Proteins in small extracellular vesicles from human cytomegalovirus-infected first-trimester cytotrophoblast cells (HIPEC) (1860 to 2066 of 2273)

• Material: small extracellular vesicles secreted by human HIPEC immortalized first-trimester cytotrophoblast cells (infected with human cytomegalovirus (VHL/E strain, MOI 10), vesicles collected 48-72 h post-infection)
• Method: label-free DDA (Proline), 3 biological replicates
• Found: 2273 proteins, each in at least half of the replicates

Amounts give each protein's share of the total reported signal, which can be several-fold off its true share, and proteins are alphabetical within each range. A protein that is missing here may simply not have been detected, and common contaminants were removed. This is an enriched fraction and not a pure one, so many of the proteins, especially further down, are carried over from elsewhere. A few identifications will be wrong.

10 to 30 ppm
gene	description	organism	usual_location
ABHD12	Lysophosphatidylserine lipase ABHD12	Homo sapiens	endoplasmic reticulum
ACADS	Short-chain specific acyl-CoA dehydrogenase, mitochondrial	Homo sapiens	mitochondrion
ADCY9	Adenylate cyclase type 9	Homo sapiens	cell membrane
AGFG1	Arf-GAP domain and FG repeat-containing protein 1	Homo sapiens	nucleus and cytoplasmic vesicle
AHCYL1	S-adenosylhomocysteine hydrolase-like protein 1	Homo sapiens	endoplasmic reticulum and cytoplasm
ALDH4A1	Delta-1-pyrroline-5-carboxylate dehydrogenase, mitochondrial	Homo sapiens	mitochondrion
ANAPC7	Anaphase-promoting complex subunit 7	Homo sapiens	cytoplasm and cytoskeleton
ANTXR1	Anthrax toxin receptor 1	Homo sapiens	cell membrane and cell projection
AP1S1	AP-1 complex subunit sigma-1A	Homo sapiens	Golgi and cytoplasmic vesicle membrane
AP3S1	AP-3 complex subunit sigma-1	Homo sapiens	Golgi and cytoplasmic vesicle membrane
ATRN	Attractin	Homo sapiens	cell membrane and secreted
BNIP2	BCL2/adenovirus E1B 19 kDa protein-interacting protein 2	Homo sapiens	cytoplasm and perinuclear region
BUD31	Protein BUD31 homolog	Homo sapiens	nucleus
C16orf62	UPF0505 protein C16orf62	Homo sapiens	
CAMK2G	Calcium/calmodulin-dependent protein kinase type II subunit gamma	Homo sapiens	sarcoplasmic reticulum membrane
CAPN7	Calpain-7	Homo sapiens	nucleus
CCAR2	Cell cycle and apoptosis regulator protein 2	Homo sapiens	nucleus and cytoplasm
CCNY	Cyclin-Y	Homo sapiens	cell membrane and nucleus
CCNYL1	Cyclin-Y-like protein 1	Homo sapiens	cell membrane
CDK2	Cyclin-dependent kinase 2	Homo sapiens	cytoplasm and cytoskeleton
CENPV	Centromere protein V	Homo sapiens	chromosome and centromere
CFAP20	Cilia- and flagella-associated protein 20	Homo sapiens	nucleus and cytoplasm
CLEC11A	C-type lectin domain family 11 member A	Homo sapiens	cytoplasm and secreted
CLIC2	Chloride intracellular channel protein 2	Homo sapiens	cytoplasm and membrane
CLTCL1	Clathrin heavy chain 2	Homo sapiens	cytoplasmic vesicle membrane and membrane
COX5A	Cytochrome c oxidase subunit 5A, mitochondrial	Homo sapiens	mitochondrion
CPSF2	Cleavage and polyadenylation specificity factor subunit 2	Homo sapiens	nucleus
CRIM1	Cysteine-rich motor neuron 1 protein	Homo sapiens	secreted and cell membrane
CRLF3	Cytokine receptor-like factor 3	Homo sapiens	cytoplasm
CRYAB	Alpha-crystallin B chain	Homo sapiens	cytoplasm and nucleus
CTDSP1	Carboxy-terminal domain RNA polymerase II polypeptide A small phosphatase 1	Homo sapiens	nucleus
DCBLD2	Discoidin, CUB and LCCL domain-containing protein 2	Homo sapiens	membrane
DCUN1D1	DCN1-like protein 1	Homo sapiens	nucleus and cytoplasm
DCUN1D3	DCN1-like protein 3	Homo sapiens	cell membrane and cytoplasm
DHX16	Pre-mRNA-splicing factor ATP-dependent RNA helicase DHX16	Homo sapiens	nucleus and nucleoplasm
DLAT	Dihydrolipoyllysine-residue acetyltransferase component of pyruvate dehydrogenase complex, mitochondrial	Homo sapiens	mitochondrion
DNAJB2	DnaJ homolog subfamily B member 2	Homo sapiens	cytoplasm and nucleus
DNAJB6	DnaJ homolog subfamily B member 6	Homo sapiens	cytoplasm and perinuclear region
DRG2	Developmentally-regulated GTP-binding protein 2	Homo sapiens	nucleus and cytoplasm
DSG2	Desmoglein-2	Homo sapiens	cell membrane and cell junction
DUSP3	Dual specificity protein phosphatase 3	Homo sapiens	nucleus and cytoplasm
ECE1	Endothelin-converting enzyme 1	Homo sapiens	cell membrane
EPN3	Epsin-3	Homo sapiens	cytoplasm and perinuclear region
ERBB2	Receptor tyrosine-protein kinase erbB-2	Homo sapiens	cell membrane and cell projection
ERG28	Ergosterol biosynthetic protein 28 homolog	Homo sapiens	endoplasmic reticulum
EXOC2	Exocyst complex component 2	Homo sapiens	midbody and midbody ring
EXOC3	Exocyst complex component 3	Homo sapiens	cytoplasm and perinuclear region
EXOC7	Exocyst complex component 7	Homo sapiens	cytoplasm and cytosol
EXOSC1	Exosome complex component CSL4	Homo sapiens	nucleus and nucleolus
FAM98A	Protein FAM98A	Homo sapiens	
FAM98B	Protein FAM98B	Homo sapiens	nucleus and cytoplasm
FOLH1	Glutamate carboxypeptidase 2	Homo sapiens	cell membrane and cytoplasm
FRYL	Protein furry homolog-like	Homo sapiens	
FZD7	Frizzled-7	Homo sapiens	cell membrane and endosome membrane
GALNT2	Polypeptide N-acetylgalactosaminyltransferase 2	Homo sapiens	Golgi and secreted
GEMIN5	Gem-associated protein 5	Homo sapiens	nucleus and nucleoplasm
GID8	Glucose-induced degradation protein 8 homolog	Homo sapiens	cytoplasm and nucleus
GNA12	Guanine nucleotide-binding protein subunit alpha-12	Homo sapiens	cell membrane and lateral cell membrane
GOLPH3	Golgi phosphoprotein 3	Homo sapiens	Golgi and mitochondrion
GPC1	Glypican-1	Homo sapiens	cell membrane and endosome
GPC4	Glypican-4	Homo sapiens	cell membrane and secreted
GSK3B	Glycogen synthase kinase-3 beta	Homo sapiens	cytoplasm and nucleus
H2AX	Histone H2AX	Homo sapiens	nucleus and chromosome
HADHA	Trifunctional enzyme subunit alpha, mitochondrial	Homo sapiens	mitochondrion
HADHB	Trifunctional enzyme subunit beta, mitochondrial	Homo sapiens	mitochondrion and endoplasmic reticulum
HLA-C	HLA class I histocompatibility antigen, C alpha chain	Homo sapiens	cell membrane and endoplasmic reticulum
HNRNPUL1	Heterogeneous nuclear ribonucleoprotein U-like protein 1	Homo sapiens	nucleus
IFT20	Intraflagellar transport protein 20 homolog	Homo sapiens	Golgi and cytoplasm
IFT74	Intraflagellar transport protein 74 homolog	Homo sapiens	cell projection and cilium
IFT88	Intraflagellar transport protein 88 homolog	Homo sapiens	cytoplasm and cytoskeleton
ILKAP	Integrin-linked kinase-associated serine/threonine phosphatase 2C	Homo sapiens	cytoplasm
IPO4	Importin-4	Homo sapiens	cytoplasm and nucleus
IPO8	Importin-8	Homo sapiens	cytoplasm and nucleus
IRS1	tegument protein IRS1	Human betaherpesvirus 5	
KDELR2	ER lumen protein-retaining receptor 2	Homo sapiens	endoplasmic reticulum and Golgi
KDM1A	Lysine-specific histone demethylase 1A	Homo sapiens	nucleus and chromosome
KIF1B	Kinesin-like protein KIF1B	Homo sapiens	cytoplasm and cytoskeleton
KIF2A	Kinesin-like protein KIF2A	Homo sapiens	cytoplasm and cytoskeleton
KIF3A	Kinesin-like protein KIF3A	Homo sapiens	cytoplasm and cytoskeleton
KPNA1	Importin subunit alpha-5	Homo sapiens	cytoplasm and nucleus
KRIT1	Krev interaction trapped protein 1	Homo sapiens	cytoplasm and cytoskeleton
KYAT3	Kynurenine--oxoglutarate transaminase 3	Homo sapiens	
LAMTOR4	Ragulator complex protein LAMTOR4	Homo sapiens	lysosome
LANCL2	LanC-like protein 2	Homo sapiens	nucleus and cytoplasm
LLGL2	LLGL scribble cell polarity complex component 2	Homo sapiens	cytoplasm
LMO7	LIM domain only protein 7	Homo sapiens	
LMOD1	Leiomodin-1	Homo sapiens	cytoplasm and myofibril
LRRC40	Leucine-rich repeat-containing protein 40	Homo sapiens	
MAN1A1	Mannosyl-oligosaccharide 1,2-alpha-mannosidase IA	Homo sapiens	Golgi
MAP2K4	Dual specificity mitogen-activated protein kinase kinase 4	Homo sapiens	cytoplasm and nucleus
MARK3	MAP/microtubule affinity-regulating kinase 3	Homo sapiens	cell membrane and cell projection
MBOAT7	Membrane-bound acylglycerophosphatidylinositol O-acyltransferase MBOAT7	Homo sapiens	endoplasmic reticulum
ME2	NAD-dependent malic enzyme, mitochondrial	Homo sapiens	mitochondrion
MGRN1	E3 ubiquitin-protein ligase MGRN1	Homo sapiens	early endosome and cytoplasm
MICALL1	MICAL-like protein 1	Homo sapiens	recycling endosome membrane and late endosome membrane
MKRN2	E3 ubiquitin-protein ligase makorin-2	Homo sapiens	cytoplasm and nucleus
MON2	Protein MON2 homolog	Homo sapiens	early endosome membrane
MRTO4	mRNA turnover protein 4 homolog	Homo sapiens	nucleus and nucleolus
MTA1	Metastasis-associated protein MTA1	Homo sapiens	nucleus and cytoplasm
MYO6	Unconventional myosin-VI	Homo sapiens	Golgi and nucleus
NAA40	N-alpha-acetyltransferase 40	Homo sapiens	cytoplasm and nucleus
NCDN	Neurochondrin	Homo sapiens	cytoplasm and cytosol
NCK1	SH2/SH3 adapter protein NCK1	Homo sapiens	cytoplasm and endoplasmic reticulum
NF1	Neurofibromin	Homo sapiens	nucleus and nucleolus
NHERF2	Na(+)/H(+) exchange regulatory cofactor NHE-RF2	Homo sapiens	endomembrane system and nucleus
NNT	NAD(P) transhydrogenase, mitochondrial	Homo sapiens	mitochondrion
NRDC	Nardilysin	Homo sapiens	mitochondrion and cell projection
NUP54	Nucleoporin p54	Homo sapiens	nucleus and nuclear pore complex
OSBP2	Oxysterol-binding protein 2	Homo sapiens	membrane and cytoplasmic vesicle
OSBPL8	Oxysterol-binding protein-related protein 8	Homo sapiens	endoplasmic reticulum and nucleus
P3H1	Prolyl 3-hydroxylase 1	Homo sapiens	endoplasmic reticulum and secreted
P4HA2	Prolyl 4-hydroxylase subunit alpha-2	Homo sapiens	endoplasmic reticulum
PAIP2	Polyadenylate-binding protein-interacting protein 2	Homo sapiens	cytoplasm
PARVB	Beta-parvin	Homo sapiens	cell junction and focal adhesion
PBDC1	Protein PBDC1	Homo sapiens	
PCID2	PCI domain-containing protein 2	Homo sapiens	cytoplasm and nucleus
PDCL3	Phosducin-like protein 3	Homo sapiens	cytoplasm and perinuclear region
PFDN4	Prefoldin subunit 4	Homo sapiens	nucleus and cytoplasm
PHLDA3	Pleckstrin homology-like domain family A member 3	Homo sapiens	cytoplasm and membrane
PIP4K2C	Phosphatidylinositol 5-phosphate 4-kinase type-2 gamma	Homo sapiens	endoplasmic reticulum and cytoplasm
PIP4P1	Type 1 phosphatidylinositol 4,5-bisphosphate 4-phosphatase	Homo sapiens	late endosome membrane and lysosome
PIP5K1C	Phosphatidylinositol 4-phosphate 5-kinase type-1 gamma	Homo sapiens	cell membrane and endomembrane system
PITRM1	Presequence protease, mitochondrial	Homo sapiens	mitochondrion
PKP4	Plakophilin-4	Homo sapiens	cell junction and desmosome
PLOD3	Multifunctional procollagen lysine hydroxylase and glycosyltransferase LH3	Homo sapiens	rough endoplasmic reticulum and endoplasmic reticulum
PLXNA2	Plexin-A2	Homo sapiens	cell membrane
POLR1C	DNA-directed RNA polymerases I and III subunit RPAC1	Homo sapiens	nucleus and nucleolus
PON2	Serum paraoxonase/arylesterase 2	Homo sapiens	membrane
PPFIBP1	Liprin-beta-1	Homo sapiens	cytoplasm and cell cortex
PPP1R14B	Protein phosphatase 1 regulatory subunit 14B	Homo sapiens	cytoplasm
PPP2R5C	Serine/threonine-protein phosphatase 2A 56 kDa regulatory subunit gamma isoform	Homo sapiens	nucleus and chromosome
PRAG1	Inactive tyrosine-protein kinase PRAG1	Homo sapiens	cytoplasm and cell junction
PRCP	Lysosomal Pro-X carboxypeptidase	Homo sapiens	lysosome
PRPF38A	Pre-mRNA-splicing factor 38A	Homo sapiens	nucleus
PTBP3	Polypyrimidine tract-binding protein 3	Homo sapiens	
QBK84323.1	tegument serinethreonine protein kinase	Human betaherpesvirus 5	
QBK84433.1	envelope glycoprotein N	Human betaherpesvirus 5	
RAB32	Ras-related protein Rab-32	Homo sapiens	mitochondrion and cytoplasmic vesicle
RAB3GAP1	Rab3 GTPase-activating protein catalytic subunit	Homo sapiens	cytoplasm and endoplasmic reticulum
RAB43	Ras-related protein Rab-43	Homo sapiens	cytoplasmic vesicle and phagosome
RAB4B	Ras-related protein Rab-4B	Homo sapiens	cell membrane and early endosome membrane
RABGGTA	Geranylgeranyl transferase type-2 subunit alpha	Homo sapiens	
RAE1	mRNA export factor RAE1	Homo sapiens	cytoplasm and nucleus
RBM4	RNA-binding protein 4	Homo sapiens	nucleus and nucleolus
RBM4B	RNA-binding protein 4B	Homo sapiens	nucleus and nucleolus
RBX1	E3 ubiquitin-protein ligase RBX1	Homo sapiens	cytoplasm and nucleus
RHOD	Rho-related GTP-binding protein RhoD	Homo sapiens	cell membrane and early endosome
RIC8A	Chaperone Ric-8A	Homo sapiens	cytoplasm and cell cortex
RIPOR1	Rho family-interacting cell polarization regulator 1	Homo sapiens	cytoplasm and Golgi
RNF114	E3 ubiquitin-protein ligase RNF114	Homo sapiens	cytoplasm and nucleus
ROCK2	Rho-associated protein kinase 2	Homo sapiens	cytoplasm and cell membrane
RPTOR	Regulatory-associated protein of mTOR	Homo sapiens	lysosome and cytoplasm
SDHB	Succinate dehydrogenase [ubiquinone] iron-sulfur subunit, mitochondrial	Homo sapiens	mitochondrion
SEC24B	Protein transport protein Sec24B	Homo sapiens	cytoplasmic vesicle and copii-coated vesicle membrane
SERINC1	Serine incorporator 1	Homo sapiens	endoplasmic reticulum
SESTD1	SEC14 domain and spectrin repeat-containing protein 1	Homo sapiens	
SFXN1	Sideroflexin-1	Homo sapiens	mitochondrion
SH3GLB1	Endophilin-B1	Homo sapiens	cytoplasm and Golgi
SLC20A1	Sodium-dependent phosphate transporter 1	Homo sapiens	cell membrane
SLC25A1	Tricarboxylate transport protein, mitochondrial	Homo sapiens	mitochondrion
SLC25A13	Calcium-binding mitochondrial carrier protein Aralar2	Homo sapiens	
SLC25A24	Mitochondrial adenyl nucleotide antiporter SLC25A24	Homo sapiens	mitochondrion
SLC27A4	Long-chain fatty acid transport protein 4	Homo sapiens	endoplasmic reticulum
SLC6A8	Sodium- and chloride-dependent creatine transporter 1	Homo sapiens	cell membrane and apical cell membrane
SLC7A6	Y+L amino acid transporter 2	Homo sapiens	cell membrane
SNX27	Sorting nexin-27	Homo sapiens	early endosome membrane and cytoplasm
SNX4	Sorting nexin-4	Homo sapiens	early endosome membrane
SORBS3	Vinexin	Homo sapiens	cell junction and cytoplasm
SPTLC1	Serine palmitoyltransferase 1	Homo sapiens	endoplasmic reticulum
SSBP1	Single-stranded DNA-binding protein, mitochondrial	Homo sapiens	mitochondrion
STAM2	Signal transducing adapter molecule 2	Homo sapiens	cytoplasm and early endosome membrane
STAU1	Double-stranded RNA-binding protein Staufen homolog 1	Homo sapiens	cytoplasm and rough endoplasmic reticulum
STK3	Serine/threonine-protein kinase 3	Homo sapiens	cytoplasm and nucleus
STK39	STE20/SPS1-related proline-alanine-rich protein kinase	Homo sapiens	cytoplasm and nucleus
STX7	Syntaxin-7	Homo sapiens	early endosome membrane
TAB1	TGF-beta-activated kinase 1 and MAP3K7-binding protein 1	Homo sapiens	cytoplasm and cytosol
TBC1D15	TBC1 domain family member 15	Homo sapiens	cytoplasm
TCIRG1	V-type proton ATPase 116 kDa subunit a 3	Homo sapiens	membrane
TGFBI	Transforming growth factor-beta-induced protein ig-h3	Homo sapiens	secreted and extracellular space
TGFBR1	TGF-beta receptor type-1	Homo sapiens	cell membrane and cell junction
THBS4	Thrombospondin-4	Homo sapiens	endoplasmic reticulum and sarcoplasmic reticulum
TIMM50	Mitochondrial import inner membrane translocase subunit TIM50	Homo sapiens	mitochondrion and nucleus
TLN2	Talin-2	Homo sapiens	cytoplasm and cell junction
TMEM2	Cell surface hyaluronidase	Homo sapiens	
TNIK	TRAF2 and NCK-interacting protein kinase	Homo sapiens	nucleus and cytoplasm
TNS3	Tensin-3	Homo sapiens	cell junction and focal adhesion
TOP2B	DNA topoisomerase 2-beta	Homo sapiens	nucleus and nucleolus
TRA2B	Transformer-2 protein homolog beta	Homo sapiens	nucleus
TRMT61A	tRNA (adenine(58)-N(1))-methyltransferase catalytic subunit TRMT61A	Homo sapiens	nucleus
TSPAN5	Tetraspanin-5	Homo sapiens	cell membrane
TUBB3	Tubulin beta-3 chain	Homo sapiens	cytoplasm and cytoskeleton
UBAP1	Ubiquitin-associated protein 1	Homo sapiens	cytoplasm and cytosol
UBE2A	Ubiquitin-conjugating enzyme E2 A	Homo sapiens	late endosome and lysosome
UBE2D3	Ubiquitin-conjugating enzyme E2 D3	Homo sapiens	cell membrane and endosome membrane
UBE4A	Ubiquitin conjugation factor E4 A	Homo sapiens	cytoplasm
UBQLN1	Ubiquilin-1	Homo sapiens	cytoplasm and nucleus
UBTD1	Ubiquitin domain-containing protein 1	Homo sapiens	
UL51	tegument protein UL51	Human betaherpesvirus 5	
UNC119B	Protein unc-119 homolog B	Homo sapiens	cell projection and cilium
UQCRC1	Cytochrome b-c1 complex subunit 1, mitochondrial	Homo sapiens	mitochondrion
UQCRC2	Cytochrome b-c1 complex subunit 2, mitochondrial	Homo sapiens	mitochondrion
USP19	Ubiquitin carboxyl-terminal hydrolase 19	Homo sapiens	endoplasmic reticulum
USP4	Ubiquitin carboxyl-terminal hydrolase 4	Homo sapiens	cytoplasm and nucleus
VPS11	Vacuolar protein sorting-associated protein 11 homolog	Homo sapiens	endosome and late endosome membrane
VPS18	Vacuolar protein sorting-associated protein 18 homolog	Homo sapiens	late endosome membrane and lysosome
WDR61	WD repeat-containing protein 61	Homo sapiens	
WDR82	WD repeat-containing protein 82	Homo sapiens	nucleus and chromosome